== Phospholipase (pld-1), Caenorhabditis elegans [G5EDU3] ==

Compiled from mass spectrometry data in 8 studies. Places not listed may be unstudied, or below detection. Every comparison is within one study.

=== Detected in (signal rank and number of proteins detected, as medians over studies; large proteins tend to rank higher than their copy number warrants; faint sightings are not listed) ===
• young adult: #2000 of 5200 (2 studies, 1800 to 2200)
• gonad: #1700 of 2500 (1 study)
• whole animal: #3000 of 6000 (1 study)
• whole organism: #3100 of 4500 (3 studies, 1900 to 3700)

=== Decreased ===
• added Sip1 vs no added chaperone [insoluble fraction of lysate from non-synchronized hsp-17 deletion Caenorhabditis elegans heated at 37 °C]: 1.6x (n=4)